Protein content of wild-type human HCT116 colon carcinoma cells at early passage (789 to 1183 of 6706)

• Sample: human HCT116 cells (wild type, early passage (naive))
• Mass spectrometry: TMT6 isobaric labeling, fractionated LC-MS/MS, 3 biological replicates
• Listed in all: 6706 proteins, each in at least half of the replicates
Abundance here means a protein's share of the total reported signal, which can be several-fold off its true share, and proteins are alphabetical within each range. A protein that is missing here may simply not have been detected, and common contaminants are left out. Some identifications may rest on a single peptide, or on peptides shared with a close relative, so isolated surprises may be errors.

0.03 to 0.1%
Gene name	Protein name
ABCD3	ATP-binding cassette sub-family D member 3
ADH5	Alcohol dehydrogenase class-3
AGL	Glycogen debranching enzyme
ALDH9A1	4-trimethylaminobutyraldehyde dehydrogenase
ANP32A	Acidic leucine-rich nuclear phosphoprotein 32 family member A
ANP32B	Acidic leucine-rich nuclear phosphoprotein 32 family member B
AP2A1	AP-2 complex subunit alpha-1
AP2B1	AP-2 complex subunit beta
AP2M1	AP-2 complex subunit mu
AQR	RNA helicase aquarius
ARFIP1	Arfaptin-1
ARHGAP12	ARHGAP12 protein
ATXN10	Ataxin-10
CAPRIN1	Caprin-1
CHCHD3	MICOS complex subunit
CHMP1A	Charged multivesicular body protein 1a
CLINT1	Clathrin interactor 1
CPNE1	Copine-1
CUL5	Cullin-5
DCAF13	DDB1- and CUL4-associated factor 13
DIS3L2	DIS3-like exonuclease 2
DNAJC13	DnaJ homolog subfamily C member 13
E7EVH7	Kinesin light chain
EFHD2	EF-hand domain-containing protein D2
EHD2	EH domain-containing protein 2
EIF2AK2	Interferon-induced, double-stranded RNA-activated protein kinase
EML4	Echinoderm microtubule-associated protein-like 4
ERCC6L	DNA excision repair protein ERCC-6-like
ERP29	Endoplasmic reticulum resident protein 29
FUBP1	Far upstream element-binding protein 1
GCLC	Glutamate--cysteine ligase catalytic subunit
GPKOW	G-patch domain and KOW motifs-containing protein
GTF2E2	Transcription initiation factor IIE subunit beta
HNRNPH3	Heterogeneous nuclear ribonucleoprotein H3
HSPB1	Heat shock protein beta-1
HSPE1	10 kDa heat shock protein, mitochondrial
IPO7	Importin-7
LRRC59	Leucine-rich repeat-containing protein 59
LYAR	Cell growth-regulating nucleolar protein
MTAP	S-methyl-5'-thioadenosine phosphorylase
NAP1L4	Nucleosome assembly protein 1-like 4
NASP	Nuclear autoantigenic sperm protein
NFKB2	Nuclear factor NF-kappa-B p100 subunit
NLRP2	NACHT, LRR and PYD domains-containing protein 2
NOP16	Nucleolar protein 16
NUDT5	ADP-sugar pyrophosphatase
NUP107	Nuclear pore complex protein Nup107
NUP160	Nuclear pore complex protein Nup160
NUP50	Nuclear pore complex protein Nup50
PDLIM7	PDZ and LIM domain protein 7
PEBP1	Phosphatidylethanolamine-binding protein 1
PITPNB	Phosphatidylinositol transfer protein beta isoform
PKN2	Serine/threonine-protein kinase N2
PKP3	Plakophilin-3
PLOD1	Procollagen-lysine,2-oxoglutarate 5-dioxygenase 1
PLS1	Plastin-1
PNP	Purine nucleoside phosphorylase
POR	NADPH--cytochrome P450 reductase
PPP6R3	Serine/threonine-protein phosphatase 6 regulatory subunit 3
PRDX2	Peroxiredoxin-2
PSMD13	26S proteasome non-ATPase regulatory subunit 13
PSMD14	26S proteasome non-ATPase regulatory subunit 14
PTK7	Inactive tyrosine-protein kinase 7
PTPN11	Tyrosine-protein phosphatase non-receptor type 11
PYGB	Glycogen phosphorylase, brain form
RNPEP	Aminopeptidase B
RPL23	Large ribosomal subunit protein uL14
SAFB	Scaffold attachment factor B1
SARS1	Serine--tRNA ligase, cytoplasmic
SCFD1	Sec1 family domain-containing protein 1
SDAD1	Protein SDA1 homolog
SEPTIN7	Septin-7
SLC1A5	Neutral amino acid transporter B(0)
SMARCC1	SWI/SNF complex subunit SMARCC1
SNX5	Sorting nexin-5
SPATS2L	SPATS2-like protein
STT3A	Dolichyl-diphosphooligosaccharide--protein glycosyltransferase subunit STT3A
TSNAX	Translin-associated protein X
USP24	Ubiquitin carboxyl-terminal hydrolase 24
VAT1	Synaptic vesicle membrane protein VAT-1 homolog
VDAC2	Non-selective voltage-gated ion channel VDAC2
VRK1	Serine/threonine-protein kinase VRK1
WAPL	Wings apart-like protein homolog
WDR44	WD repeat-containing protein 44
XPNPEP1	Xaa-Pro aminopeptidase 1

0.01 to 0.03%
Gene	Name
ABCF3	ATP-binding cassette sub-family F member 3
ACAD9	Complex I assembly factor ACAD9, mitochondrial
ACO1	Cytoplasmic aconitate hydratase
ACSL3	Fatty acid CoA ligase Acsl3
ACTR2	Actin-related protein 2
ACTR3	Actin-related protein 3
ADSL	Adenylosuccinate lyase
AK3	GTP:AMP phosphotransferase AK3, mitochondrial
ALCAM	CD166 antigen
ALDOC	Fructose-bisphosphate aldolase C
ANKRD17	Ankyrin repeat domain-containing protein 17
AP3D1	AP-3 complex subunit delta-1
APEX1	DNA repair nuclease/redox regulator APEX1
APMAP	Adipocyte plasma membrane-associated protein
ARF4	ADP-ribosylation factor 4
ARFGAP2	ADP-ribosylation factor GTPase-activating protein 2
ARHGEF1	Rho guanine nucleotide exchange factor 1
ARPC2	Actin-related protein 2/3 complex subunit 2
ATAD2	ATPase family AAA domain-containing protein 2
ATP1B3	Sodium/potassium-transporting ATPase subunit beta-3
ATP6V1B2	V-type proton ATPase subunit B, brain isoform
ATP6V1E1	V-type proton ATPase subunit E 1
ATXN2	Ataxin-2
BAIAP2L1	BAR/IMD domain-containing adapter protein 2-like 1
BCCIP	BRCA2 and CDKN1A-interacting protein
BLMH	Bleomycin hydrolase
BSG	Basigin
BUB1B	Mitotic checkpoint serine/threonine-protein kinase BUB1 beta
BUB3	Mitotic checkpoint protein BUB3
CAB39	Calcium-binding protein 39
CALU	Calumenin
CAPG	Macrophage-capping protein
CAPN2	Calpain-2 catalytic subunit
CAT	Catalase
CAV1	Caveolin-1
CAVIN1	Caveolae-associated protein 1
CBX3	Chromobox protein homolog 3
CCAR1	Cell division cycle and apoptosis regulator protein 1
CCDC86	Coiled-coil domain-containing protein 86
CCNT1	Cyclin-T1
CDC27	Cell division cycle protein 27 homolog
CDC40	Pre-mRNA-processing factor 17
CDC42BPB	Serine/threonine-protein kinase MRCK beta
CHERP	Calcium homeostasis endoplasmic reticulum protein
CLASP1	CLIP-associating protein 1
CLIC4	Chloride intracellular channel protein 4
CNN3	Calponin-3
CNP	2',3'-cyclic-nucleotide 3'-phosphodiesterase
COLGALT1	Procollagen galactosyltransferase 1
COPS4	COP9 signalosome complex subunit 4
CORO1C	Coronin-1C
COTL1	Coactosin-like protein
CPSF2	Cleavage and polyadenylation specificity factor subunit 2
CPSF3	Cleavage and polyadenylation specificity factor subunit 3
CPSF6	Cleavage and polyadenylation specificity factor subunit 6
CSTF3	Cleavage stimulation factor subunit 3
CUL2	Cullin-2
CUL4A	Cullin-4A
CYB5R3	NADH-cytochrome b5 reductase 3
DAP3	Small ribosomal subunit protein mS29
DBN1	Drebrin
DBNL	Drebrin-like protein
DDOST	Dolichyl-diphosphooligosaccharide--protein glycosyltransferase 48 kDa subunit
DDX20	Probable ATP-dependent RNA helicase DDX20
DDX39B	Spliceosome RNA helicase DDX39B
DDX50	ATP-dependent RNA helicase DDX50
DHFR	Dihydrofolate reductase
DHX36	ATP-dependent DNA/RNA helicase DHX36
DHX37	Probable ATP-dependent RNA helicase DHX37
DIDO1	Death-inducer obliterator 1
DLG1	Disks large homolog 1
DNAJC2	DnaJ homolog subfamily C member 2
DNAJC3	DnaJ homolog subfamily C member 3
DNAJC9	DnaJ homolog subfamily C member 9
DNM2	Dynamin-2
DRG1	Developmentally-regulated GTP-binding protein 1
DSTN	Destrin
DYNC1LI1	Cytoplasmic dynein 1 light intermediate chain 1
DYNC1LI2	Cytoplasmic dynein 1 light intermediate chain 2
ECHS1	Enoyl-CoA hydratase, mitochondrial
ECPAS	Proteasome-associated protein ECM29 homolog
EEF1B2	Elongation factor 1-beta
EIF2A	Eukaryotic translation initiation factor 2A
ELAC2	Zinc phosphodiesterase ELAC protein 2
ELP1	Elongator complex protein 1
EMC1	ER membrane protein complex subunit 1
EMD	Emerin
EPB41	Protein 4.1
EPCAM	Epithelial cell adhesion molecule
EPS8	Epidermal growth factor receptor kinase substrate 8
ESRP1	Epithelial splicing regulatory protein 1
ESYT2	Extended synaptotagmin-2
ETFA	Electron transfer flavoprotein subunit alpha, mitochondrial
ETFB	Electron transfer flavoprotein subunit beta
FABP5	Fatty acid-binding protein 5
FAM3C	Protein FAM3C
FAM50A	Protein FAM50A
FKBP3	Peptidyl-prolyl cis-trans isomerase FKBP3
GAPVD1	GTPase-activating protein and VPS9 domain-containing protein 1
GDA	Guanine deaminase
GIGYF2	PERQ amino acid-rich with GYF domain-containing protein 2
GPHN	Gephyrin
GSTO1	Glutathione S-transferase omega-1
GTF2F1	General transcription factor IIF subunit 1
GTF2F2	General transcription factor IIF subunit 2
H1-0	Histone H1.0
H1-10	Histone H1.10
HAT1	Histone acetyltransferase type B catalytic subunit
HBS1L	HBS1-like protein
HERC2	E3 ubiquitin-protein ligase HERC2
HIBCH	3-hydroxyisobutyryl-CoA hydrolase, mitochondrial
HLTF	Helicase-like transcription factor
HMGA1	High mobility group protein HMG-I/HMG-Y
HMMR	Hyaluronan mediated motility receptor
HOOK1	Protein Hook homolog 1
HPRT1	Hypoxanthine-guanine phosphoribosyltransferase
HTATIP2	Protein HTATIP2
IDH2	Isocitrate dehydrogenase [NADP], mitochondrial
IDH3B	Isocitrate dehydrogenase
IGF2BP2	Insulin-like growth factor 2 mRNA-binding protein 2
IK	Protein Red
INTS1	Integrator complex subunit 1
ITGA2	Integrin alpha-2
ITGA3	Integrin alpha-3
KHDRBS1	KH domain-containing, RNA-binding, signal transduction-associated protein 1
KIF15	Kinesin-like protein KIF15
LARP4	La-related protein 4
LBR	Delta(14)-sterol reductase LBR
LIG1	DNA ligase
LIG3	DNA ligase 3
LRPAP1	Alpha-2-macroglobulin receptor-associated protein
LRRC47	Leucine-rich repeat-containing protein 47
LRRFIP1	Leucine-rich repeat flightless-interacting protein 1
MAGEB2	Melanoma-associated antigen B2
MAGED2	Melanoma-associated antigen D2
MAPRE1	Microtubule-associated protein RP/EB family member 1
MDC1	Mediator of DNA damage checkpoint protein 1
ME1	NADP-dependent malic enzyme
ME2	NAD-dependent malic enzyme, mitochondrial
METAP2	Methionine aminopeptidase 2
MRPL39	Large ribosomal subunit protein mL39
MRPL45	39S ribosomal protein L45, mitochondrial
MRPS22	28S ribosomal protein S22, mitochondrial
MRPS27	Small ribosomal subunit protein mS27
MRTO4	mRNA turnover protein 4 homolog
MYO18A	Unconventional myosin-XVIIIa
MYO1D	Unconventional myosin-Id
MYO9B	Unconventional myosin-IXb
NAA10	N-alpha-acetyltransferase 10
NAA25	N-alpha-acetyltransferase 25, NatB auxiliary subunit
NACA	Nascent polypeptide-associated complex subunit alpha, muscle-specific form
NBAS	NBAS subunit of NRZ tethering complex
NCAPG	Condensin complex subunit 3
NCAPH	Condensin complex subunit 2
NCLN	BOS complex subunit NCLN
NDC80	Kinetochore protein NDC80 homolog
NDUFV3	NADH dehydrogenase [ubiquinone] flavoprotein 3, mitochondrial
NELFB	Negative elongation factor B
NIPBL	Nipped-B-like protein
NLN	Neurolysin, mitochondrial
NOB1	RNA-binding protein NOB1
NOL6	Nucleolar protein 6
NOM1	Nucleolar MIF4G domain-containing protein 1
NOP53	Ribosome biogenesis protein NOP53
NSFL1C	NSFL1 cofactor p47
NUDT21	Cleavage and polyadenylation specificity factor subunit 5
NUFIP2	FMR1-interacting protein NUFIP2
NUP188	Nucleoporin NUP188
NUP214	Nuclear pore complex protein Nup214
NUP54	Nucleoporin p54
OGA	Protein O-GlcNAcase
OGDH	2-oxoglutarate dehydrogenase, mitochondrial
ORC2	Origin recognition complex subunit 2
OSBP	Oxysterol-binding protein 1
OSBPL8	Oxysterol-binding protein-related protein 8
OXCT1	Succinyl-CoA:3-ketoacid coenzyme A transferase 1, mitochondrial
P4HA1	Prolyl 4-hydroxylase subunit alpha-1
PAF1	RNA polymerase II-associated factor 1 homolog
PARK7	Parkinson disease protein 7
PBK	Lymphokine-activated killer T-cell-originated protein kinase
PCM1	Pericentriolar material 1 protein
PCYOX1	Prenylcysteine oxidase 1
PDHB	Pyruvate dehydrogenase E1 component subunit beta, mitochondrial
PDLIM5	PDZ and LIM domain protein 5
PDP1	[Pyruvate dehydrogenase [acetyl-transferring]]-phosphatase 1, mitochondrial
PDS5B	Sister chromatid cohesion protein PDS5 homolog B
PES1	Pescadillo homolog
PFDN2	Prefoldin subunit 2
PGAM5	Serine/threonine-protein phosphatase PGAM5, mitochondrial
PIK3C2A	Phosphatidylinositol 4-phosphate 3-kinase C2 domain-containing subunit alpha
PLCG2	1-phosphatidylinositol 4,5-bisphosphate phosphodiesterase gamma-2
PLRG1	Pleiotropic regulator 1
PMM2	Phosphomannomutase 2
POLD1	DNA polymerase
POLE	DNA polymerase epsilon catalytic subunit A
POLR1B	DNA-directed RNA polymerase I subunit RPA2
PPA2	Inorganic pyrophosphatase 2, mitochondrial
PPAT	Amidophosphoribosyltransferase
PPP2R5D	Serine/threonine-protein phosphatase 2A 56 kDa regulatory subunit delta isoform
PPWD1	Peptidylprolyl isomerase domain and WD repeat-containing protein 1
PRPF19	Pre-mRNA-processing factor 19
PRPF3	U4/U6 small nuclear ribonucleoprotein Prp3
PRPF31	U4/U6 small nuclear ribonucleoprotein Prp31
PSMA1	Proteasome subunit alpha type-1
PSMA3	Proteasome subunit alpha type-3
PSMA6	Proteasome subunit alpha type
PSMB5	Proteasome subunit beta type-5
PSMB7	Proteasome subunit beta type-7
PSMD4	26S proteasome non-ATPase regulatory subunit 4
PSME1	Proteasome activator complex subunit 1
PSME3	Proteasome activator complex subunit 3
PTCD3	Small ribosomal subunit protein mS39
PTGFRN	Prostaglandin F2 receptor negative regulator
QARS1	Glutamine--tRNA ligase
RAB3GAP2	Rab3 GTPase-activating protein non-catalytic subunit
RAI14	Ankycorbin
RBBP6	E3 ubiquitin-protein ligase RBBP6
RBM12B	RNA-binding protein 12B
RBM15	Putative RNA-binding protein 15
RBM17	Splicing factor 45
RBM19	Probable RNA-binding protein 19
RECQL	ATP-dependent DNA helicase Q1
RFC2	Replication factor C subunit 2
RNF213	E3 ubiquitin-protein ligase RNF213
RPF2	Ribosome production factor 2 homolog
RPL19	Ribosomal protein L19
RPL27	Large ribosomal subunit protein eL27
RPRD2	Regulation of nuclear pre-mRNA domain-containing protein 2
RPS15	Small ribosomal subunit protein uS19
RPS23	Small ribosomal subunit protein uS12
RPS24	40S ribosomal protein S24
RPS5	40S ribosomal protein S5
RRM2	Ribonucleoside-diphosphate reductase subunit M2
RRP1	Ribosomal RNA processing protein 1 homolog A
RRS1	Ribosome biogenesis regulatory protein homolog
RTF1	RNA polymerase-associated protein RTF1 homolog
SAE1	SUMO-activating enzyme subunit 1
SAMHD1	Deoxynucleoside triphosphate triphosphohydrolase SAMHD1
SCD	Stearoyl-CoA desaturase
SDHA	Succinate dehydrogenase [ubiquinone] flavoprotein subunit, mitochondrial
SEC24C	Protein transport protein Sec24C
SEPT2	Septin-2
SETX	Probable helicase senataxin
SF1	Splicing factor 1
SGPL1	Sphingosine-1-phosphate lyase 1
SH3KBP1	SH3 domain-containing kinase-binding protein 1
SH3PXD2B	SH3 and PX domain-containing protein 2B
SLC4A1AP	Kanadaptin
SMU1	WD40 repeat-containing protein SMU1
SNRPA	U1 small nuclear ribonucleoprotein A
SNX1	Sorting nexin-1
SPAG9	C-Jun-amino-terminal kinase-interacting protein 4
SRBD1	S1 RNA-binding domain-containing protein 1
SRSF10	Serine/arginine-rich splicing factor 10
SRSF2	Serine/arginine-rich-splicing factor 2
SRSF5	Serine/arginine-rich splicing factor 5
SRSF6	Serine/arginine-rich splicing factor 6
STMN1	Stathmin
STT3B	Dolichyl-diphosphooligosaccharide--protein glycosyltransferase subunit STT3B
STXBP2	Syntaxin-binding protein 2
SUB1	Activated RNA polymerase II transcriptional coactivator p15
SUCLA2	Succinate--CoA ligase [ADP-forming] subunit beta, mitochondrial
SUN1	SUN domain-containing protein 1
TBK1	Serine/threonine-protein kinase TBK1
TBL3	Transducin beta-like protein 3
TCEA1	Transcription elongation factor A protein 1
TECR	Very-long-chain enoyl-CoA reductase
TFAM	Transcription factor A, mitochondrial
TFIP11	Tuftelin-interacting protein 11
THUMPD1	THUMP domain-containing protein 1
THUMPD3	tRNA (guanine(6)-N(2))-methyltransferase THUMP3
TJP2	Tight junction protein 2
TKFC	Triokinase/FMN cyclase
TMED10	Transmembrane emp24 domain-containing protein 10
TOMM34	Mitochondrial import receptor subunit TOM34
TPM2	Tropomyosin beta chain
TPM3	Tropomyosin alpha-3 chain
TRA2B	Transformer-2 protein homolog beta
TRMT10C	tRNA methyltransferase 10 homolog C
TSG101	Tumor susceptibility gene 101 protein
TSN	Translin
TSR1	Pre-rRNA-processing protein TSR1 homolog
TTLL12	Tubulin--tyrosine ligase-like protein 12
TUBB	Tubulin beta chain
TWF1	Twinfilin-1
TWF2	Twinfilin-2
TXLNA	Alpha-taxilin
TXNDC5	Thioredoxin domain-containing protein 5
U2AF2	Splicing factor U2AF 65 kDa subunit
UBA2	SUMO-activating enzyme subunit 2
UGDH	UDP-glucose 6-dehydrogenase
UPF2	Regulator of nonsense transcripts 2
USP39	Ubiquitin carboxyl-terminal hydrolase 39
UTP6	U3 small nucleolar RNA-associated protein 6 homolog
VAPA	Vesicle-associated membrane protein-associated protein A
VDAC3	Non-selective voltage-gated ion channel VDAC3
VPS35	Vacuolar protein sorting-associated protein 35
WDR3	WD repeat-containing protein 3
WDR33	pre-mRNA 3' end processing protein WDR33
WDR43	WD repeat-containing protein 43
WDR46	WD repeat-containing protein 46
WDR70	WD repeat-containing protein 70
WDR75	WD repeat-containing protein 75
XPO5	Exportin-5
XPO7	Exportin-7
YBX3	Y-box-binding protein 3
YWHAG	14-3-3 protein gamma
ZC3H14	Zinc finger CCCH domain-containing protein 14
ZMPSTE24	CAAX prenyl protease 1 homolog
ZNF326	DBIRD complex subunit ZNF326